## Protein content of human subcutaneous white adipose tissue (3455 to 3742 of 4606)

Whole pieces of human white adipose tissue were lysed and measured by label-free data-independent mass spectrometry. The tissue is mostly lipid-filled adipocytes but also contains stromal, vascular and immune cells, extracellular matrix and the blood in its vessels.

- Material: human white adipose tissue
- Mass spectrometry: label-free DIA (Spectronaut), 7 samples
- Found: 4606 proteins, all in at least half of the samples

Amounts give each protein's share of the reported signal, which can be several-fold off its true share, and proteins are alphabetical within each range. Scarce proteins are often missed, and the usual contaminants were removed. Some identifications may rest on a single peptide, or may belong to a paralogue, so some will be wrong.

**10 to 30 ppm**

| gene | name |
| --- | --- |
| AASDHPPT | L-aminoadipate-semialdehyde dehydrogenase-phosphopantetheinyl transferase |
| ABHD12 | Lysophosphatidylserine lipase ABHD12 |
| ABLIM2 | Actin-binding LIM protein 2 |
| ACBD3 | Golgi resident protein GCP60 |
| ACBD5 | Acyl-CoA-binding domain-containing protein 5 |
| ADAM17 | Disintegrin and metalloproteinase domain-containing protein 17 |
| AFG2A | ATPase family gene 2 protein homolog A |
| AIF1L | Allograft inflammatory factor 1-like |
| AIP | AH receptor-interacting protein |
| ALPL | Alkaline phosphatase, tissue-nonspecific isozyme |
| AMPD3 | AMP deaminase 3 |
| ANKFY1 | Rabankyrin-5 |
| ARHGAP10 | Rho GTPase-activating protein 10 |
| ARIH1 | E3 ubiquitin-protein ligase ARIH1 |
| ARRDC1 | Arrestin domain-containing protein 1 |
| ARSA | Arylsulfatase A |
| ATAD1 | Outer mitochondrial transmembrane helix translocase |
| ATG16L1 | Autophagy-related protein 16-1 |
| ATG7 | Ubiquitin-like modifier-activating enzyme ATG7 |
| ATG9A | Autophagy-related protein 9A |
| ATP13A1 | Endoplasmic reticulum transmembrane helix translocase |
| BAG5 | BAG family molecular chaperone regulator 5 |
| BAX | Apoptosis regulator BAX |
| BORCS5 | BLOC-1-related complex subunit 5 |
| BPNT1 | 3'(2'),5'-bisphosphate nucleotidase 1 |
| C6orf120 | UPF0669 protein C6orf120 |
| CAB39L | Calcium-binding protein 39-like |
| CALHM5 | Calcium homeostasis modulator protein 5 |
| CAMSAP1 | Calmodulin-regulated spectrin-associated protein 1 |
| CAPN7 | Calpain-7 |
| CASP10 | Caspase-10 |
| CC2D1B | Coiled-coil and C2 domain-containing protein 1B |
| CCDC51 | Mitochondrial potassium channel |
| CDC34 | Ubiquitin-conjugating enzyme E2 R1 |
| CDC42EP2 | Cdc42 effector protein 2 |
| CDV3 | Protein CDV3 homolog |
| CHMP7 | Charged multivesicular body protein 7 |
| CHORDC1 | Cysteine and histidine-rich domain-containing protein 1 |
| CKMT2 | Creatine kinase S-type, mitochondrial |
| CLASP2 | CLIP-associating protein 2 |
| CMAS | N-acylneuraminate cytidylyltransferase |
| CNPY3 | Protein canopy homolog 3 |
| COL8A1 | Collagen alpha-1(VIII) chain |
| COMMD8 | COMM domain-containing protein 8 |
| COQ10B | Coenzyme Q-binding protein COQ10 homolog B, mitochondrial |
| CPVL | Probable serine carboxypeptidase CPVL |
| CR1 | Complement receptor type 1 |
| CRYBG1 | Beta/gamma crystallin domain-containing protein 1 |
| CSK | Tyrosine-protein kinase CSK |
| CSNK1A1 | Casein kinase I isoform alpha |
| CTPS2 | CTP synthase 2 |
| CTSH | Pro-cathepsin H |
| DAAM1 | Disheveled-associated activator of morphogenesis 1 |
| DAPK3 | Death-associated protein kinase 3 |
| DCTN6 | Dynactin subunit 6 |
| DDRGK1 | DDRGK domain-containing protein 1 |
| DERA | Deoxyribose-phosphate aldolase |
| DHX37 | Probable ATP-dependent RNA helicase DHX37 |
| DKC1 | H/ACA ribonucleoprotein complex subunit DKC1 |
| DNAJA1 | DnaJ homolog subfamily A member 1 |
| DNAJC10 | DnaJ homolog subfamily C member 10 |
| DOP1B | Protein DOP1B |
| DPAGT1 | UDP-N-acetylglucosamine--dolichyl-phosphate N-acetylglucosaminephosphotransferase |
| EARS2 | Nondiscriminating glutamyl-tRNA synthetase EARS2, mitochondrial |
| EBP | 3-beta-hydroxysteroid-Delta(8),Delta(7)-isomerase |
| EEF1E1 | Eukaryotic translation elongation factor 1 epsilon-1 |
| EGFL7 | Epidermal growth factor-like protein 7 |
| EHBP1L1 | EH domain-binding protein 1-like protein 1 |
| EIF2A | Eukaryotic translation initiation factor 2A |
| EIF2B1 | Translation initiation factor eIF2B subunit alpha |
| EIF2B5 | Translation initiation factor eIF2B subunit epsilon |
| ELMO1 | Engulfment and cell motility protein 1 |
| ENSG00000262304 | ENSG00000262304 readthrough, FGGY_N domain-containing protein |
| EXOSC9 | Exosome complex component RRP45 |
| FAF2 | FAS-associated factor 2 |
| FAM107B | Protein FAM107B |
| FAP | Prolyl endopeptidase FAP |
| FGL2 | Fibroleukin |
| FKBP8 | Peptidyl-prolyl cis-trans isomerase FKBP8 |
| FRYL | Protein furry homolog-like |
| GABARAPL1 | Gamma-aminobutyric acid receptor-associated protein-like 1 |
| GABPA | GA-binding protein alpha chain |
| GALNT2 | Polypeptide N-acetylgalactosaminyltransferase 2 |
| GAMT | Guanidinoacetate N-methyltransferase |
| GEMIN5 | Gem-associated protein 5 |
| GFER | FAD-linked sulfhydryl oxidase ALR |
| GGH | Gamma-glutamyl hydrolase |
| GIMAP8 | GTPase IMAP family member 8 |
| GIPC1 | PDZ domain-containing protein GIPC1 |
| GIT1 | ARF GTPase-activating protein GIT1 |
| GMDS | GDP-mannose 4,6 dehydratase |
| GOLGA5 | Golgin subfamily A member 5 |
| GOSR1 | Golgi SNAP receptor complex member 1 |
| GRIPAP1 | GRIP1-associated protein 1 |
| GYS2 | Glycogen [starch] synthase, liver |
| HCK | Tyrosine-protein kinase HCK |
| HDDC2 | 5'-deoxynucleotidase HDDC2 |
| HDGFL2 | Hepatoma-derived growth factor-related protein 2 |
| HECTD1 | E3 ubiquitin-protein ligase HECTD1 |
| HK3 | Hexokinase-3 |
| HTRA1 | Serine protease HTRA1 |
| HVCN1 | Voltage-gated hydrogen channel 1 |
| INTS3 | Integrator complex subunit 3 |
| IPO11 | Importin-11 |
| IRS1 | Insulin receptor substrate 1 |
| ISCU | Iron-sulfur cluster assembly enzyme ISCU |
| ISG15 | Ubiquitin-like protein ISG15 |
| ITGB2 | Isoform of P05107, Integrin beta |
| JAM2 | Junctional adhesion molecule B |
| JPT1 | Jupiter microtubule associated homolog 1 |
| KBTBD11 | Kelch repeat and BTB domain-containing protein 11 |
| KIF13A | Kinesin-like protein KIF13A |
| KIF1C | Kinesin-like protein KIF1C |
| KLB | Beta-klotho |
| KLC2 | Kinesin light chain 2 |
| LARP1 | La-related protein 1 |
| LCP2 | Lymphocyte cytosolic protein 2 |
| LGALS9 | Galectin-9 |
| LOXL2 | Lysyl oxidase homolog 2 |
| LRRC8C | Volume-regulated anion channel subunit LRRC8C |
| LUC7L | Putative RNA-binding protein Luc7-like 1 |
| MAN1A1 | Mannosyl-oligosaccharide 1,2-alpha-mannosidase IA |
| MAP2K3 | Dual specificity mitogen-activated protein kinase kinase 3 |
| MAP3K7 | Mitogen-activated protein kinase kinase kinase 7 |
| MAPKAPK2 | MAP kinase-activated protein kinase 2 |
| MAPT | Microtubule-associated protein tau |
| MARK3 | MAP/microtubule affinity-regulating kinase 3 |
| MBLAC2 | Acyl-coenzyme A thioesterase MBLAC2 |
| MEMO1 | Protein MEMO1 |
| METAP1 | Methionine aminopeptidase 1 |
| METTL26 | Methyltransferase-like 26 |
| MIPEP | Mitochondrial intermediate peptidase |
| MMS19 | MMS19 nucleotide excision repair protein homolog |
| MRPL2 | Large ribosomal subunit protein uL2m |
| MRPL23 | Large ribosomal subunit protein uL23m |
| MRPL4 | Large ribosomal subunit protein uL4m |
| MRPL43 | Large ribosomal subunit protein mL43 |
| MRPL47 | Large ribosomal subunit protein uL29m |
| MRPL9 | Large ribosomal subunit protein bL9m |
| MRPS15 | Small ribosomal subunit protein uS15m |
| MRPS18B | Small ribosomal subunit protein mS40 |
| MRPS22 | Small ribosomal subunit protein mS22 |
| MRPS5 | Small ribosomal subunit protein uS5m |
| MRPS7 | Small ribosomal subunit protein uS7m |
| MSRB2 | Methionine-R-sulfoxide reductase B2, mitochondrial |
| MTHFS | 5-formyltetrahydrofolate cyclo-ligase |
| MTX3 | Metaxin-3 |
| MX2 | Interferon-induced GTP-binding protein Mx2 |
| NAA35 | N-alpha-acetyltransferase 35, NatC auxiliary subunit |
| NAALADL2 | Inactive N-acetylated-alpha-linked acidic dipeptidase-like protein 2 |
| NAP1L1 | Nucleosome assembly protein 1-like 1 |
| NBN | Nibrin |
| NCEH1 | Neutral cholesterol ester hydrolase 1 |
| NCF2 | Neutrophil cytosol factor 2 |
| NCK2 | Cytoplasmic protein NCK2 |
| NDUFA1 | NADH dehydrogenase [ubiquinone] 1 alpha subcomplex subunit 1 |
| NDUFC1 | NADH dehydrogenase [ubiquinone] 1 subunit C1, mitochondrial |
| NLRX1 | NLR family member X1 |
| NRBP2 | Nuclear receptor-binding protein 2 |
| NRCAM | Neuronal cell adhesion molecule |
| NT5C2 | Cytosolic purine 5'-nucleotidase |
| NUP37 | Nucleoporin Nup37 |
| NUP50 | Nuclear pore complex protein Nup50 |
| NUP85 | Nuclear pore complex protein Nup85 |
| NUP88 | Nuclear pore complex protein Nup88 |
| OTUD6B | Deubiquitinase OTUD6B |
| P4HA1 | Prolyl 4-hydroxylase subunit alpha-1 |
| PADI4 | Protein-arginine deiminase type-4 |
| PAK1 | Serine/threonine-protein kinase PAK 1 |
| PAPSS2 | Bifunctional 3'-phosphoadenosine 5'-phosphosulfate synthase 2 |
| PDPK1 | 3-phosphoinositide-dependent protein kinase 1 |
| PDXDC1 | Pyridoxal-dependent decarboxylase domain-containing protein 1 |
| PEAR1 | Platelet endothelial aggregation receptor 1 |
| PFDN5 | Prefoldin subunit 5 |
| PHLDA3 | Pleckstrin homology-like domain family A member 3 |
| PHYH | Phytanoyl-CoA dioxygenase, peroxisomal |
| PIR | Pirin |
| PLAT | Tissue-type plasminogen activator |
| PLK1 | Serine/threonine-protein kinase PLK1 |
| PLOD1 | Procollagen-lysine,2-oxoglutarate 5-dioxygenase 1 |
| PNMA1 | Paraneoplastic antigen Ma1 |
| PNPLA8 | Calcium-independent phospholipase A2-gamma |
| POLR2B | DNA-directed RNA polymerase II subunit RPB2 |
| POLR2I | DNA-directed RNA polymerase II subunit RPB9 |
| PPID | Peptidyl-prolyl cis-trans isomerase D |
| PREPL | Prolyl endopeptidase-like |
| PRKG1 | cGMP-dependent protein kinase 1 |
| PRRC2C | Protein PRRC2C |
| PTCD3 | Small ribosomal subunit protein mS39 |
| PTDSS2 | Phosphatidylserine synthase 2 |
| PTGFRN | Prostaglandin F2 receptor negative regulator |
| PTGIS | Prostacyclin synthase |
| PTPN1 | Tyrosine-protein phosphatase non-receptor type 1 |
| PTPRA | Receptor-type tyrosine-protein phosphatase alpha |
| PTRHD1 | Putative peptidyl-tRNA hydrolase PTRHD1 |
| RAB43 | Ras-related protein Rab-43 |
| RABAC1 | Prenylated Rab acceptor protein 1 |
| RABEP1 | Rab GTPase-binding effector protein 1 |
| RABGAP1 | Rab GTPase-activating protein 1 |
| RAP1GDS1 | Rap1 GTPase-GDP dissociation stimulator 1 |
| RASSF2 | Ras association domain-containing protein 2 |
| RETREG2 | Reticulophagy regulator 2 |
| RFT1 | Man(5)GlcNAc(2)-PP-dolichol translocation protein RFT1 |
| RGN | Regucalcin |
| RIPK1 | Receptor-interacting serine/threonine-protein kinase 1 |
| RNF20 | E3 ubiquitin-protein ligase BRE1A |
| RRP12 | RRP12-like protein |
| RRP9 | U3 small nucleolar RNA-interacting protein 2 |
| RSL1D1 | Ribosomal L1 domain-containing protein 1 |
| RTL8C | Retrotransposon Gag-like protein 8C |
| RTN4IP1 | NAD(P)H oxidoreductase RTN4IP1, mitochondrial |
| RUSF1 | RUS family member 1 |
| S100A6 | Protein S100-A6 |
| SBF1 | Myotubularin-related protein 5 |
| SDF2 | Stromal cell-derived factor 2 |
| SDSL | Serine dehydratase-like |
| SELP | P-selectin |
| SETD3 | Actin-histidine N-methyltransferase |
| SF3A1 | Splicing factor 3A subunit 1 |
| SHTN1 | Shootin-1 |
| SLC25A13 | Electrogenic aspartate/glutamate antiporter SLC25A13, mitochondrial |
| SLC25A22 | Mitochondrial glutamate carrier 1 |
| SLC25A42 | Mitochondrial coenzyme A transporter SLC25A42 |
| SLC27A4 | Long-chain fatty acid transport protein 4 |
| SLC37A4 | Glucose-6-phosphate exchanger SLC37A4 |
| SLC66A3 | Solute carrier family 66 member 3 |
| SLMAP | Sarcolemmal membrane-associated protein |
| SMAD4 | Mothers against decapentaplegic homolog 4 |
| SMC3 | Structural maintenance of chromosomes protein 3 |
| SMIM11 | Small integral membrane protein 11 |
| SNRPB2 | U2 small nuclear ribonucleoprotein B'' |
| SNRPF | Small nuclear ribonucleoprotein F |
| SPECC1 | Cytospin-B |
| SRPX2 | Sushi repeat-containing protein SRPX2 |
| SRRM2 | Serine/arginine repetitive matrix protein 2 |
| SRSF11 | Serine/arginine-rich splicing factor 11 |
| SRSF5 | Serine/arginine-rich splicing factor 5 |
| SRSF6 | Serine/arginine-rich splicing factor 6 |
| STAT2 | Signal transducer and activator of transcription 2 |
| STAU1 | Double-stranded RNA-binding protein Staufen homolog 1 |
| STEAP3 | Metalloreductase STEAP3 |
| STING1 | Stimulator of interferon genes protein |
| STRN | Striatin |
| STRN4 | Striatin-4 |
| STXBP2 | Syntaxin-binding protein 2 |
| STXBP5 | Syntaxin-binding protein 5 |
| SUPT5H | Transcription elongation factor SPT5 |
| SVIL | Supervillin |
| TAP2 | Antigen peptide transporter 2 |
| TBL1XR1 | F-box-like/WD repeat-containing protein TBL1XR1 |
| TBXAS1 | Thromboxane-A synthase |
| TCEA1 | Transcription elongation factor A protein 1 |
| TCERG1 | Transcription elongation regulator 1 |
| TES | Testin |
| TLE3 | Transducin-like enhancer protein 3 |
| TM9SF4 | Transmembrane 9 superfamily member 4 |
| TMBIM6 | Bax inhibitor 1 |
| TMED3 | Transmembrane emp24 domain-containing protein 3 |
| TMEM175 | Endosomal/lysosomal proton channel TMEM175 |
| TMTC3 | Protein O-mannosyl-transferase TMTC3 |
| TNIP1 | TNFAIP3-interacting protein 1 |
| TNPO2 | Transportin-2 |
| TNPO3 | Transportin-3 |
| TOR1AIP2 | Torsin-1A-interacting protein 2 |
| TP53I11 | Tumor protein p53-inducible protein 11 |
| TRAPPC1 | Trafficking protein particle complex subunit 1 |
| TRAPPC13 | Trafficking protein particle complex subunit 13 |
| TRAPPC9 | Trafficking protein particle complex subunit 9 |
| TRIM47 | E3 ubiquitin-protein ligase TRIM47 |
| TRIM56 | E3 ubiquitin-protein ligase TRIM56 |
| TSC2 | Tuberin |
| TSC22D1 | TSC22 domain family protein 1 |
| TXLNA | Alpha-taxilin |
| UAP1L1 | UDP-N-acetylhexosamine pyrophosphorylase-like protein 1 |
| UBE2J1 | Ubiquitin-conjugating enzyme E2 J1 |
| UBE2R2 | Ubiquitin-conjugating enzyme E2 R2 |
| UBL3 | Ubiquitin-like protein 3 |
| UBR1 | E3 ubiquitin-protein ligase UBR1 |
| UEVLD | Ubiquitin-conjugating enzyme E2 variant 3 |
| UFSP2 | Ufm1-specific protease 2 |
| USP47 | Ubiquitin carboxyl-terminal hydrolase 47 |
| VPS11 | Vacuolar protein sorting-associated protein 11 homolog |
| VWA5A | von Willebrand factor A domain-containing protein 5A |
| WDR18 | WD repeat-containing protein 18 |
| XAB2 | Pre-mRNA-splicing factor SYF1 |
| YIPF5 | Protein YIPF5 |
| YLPM1 | YLP motif-containing protein 1 |
| ZNRD2 | Protein ZNRD2 |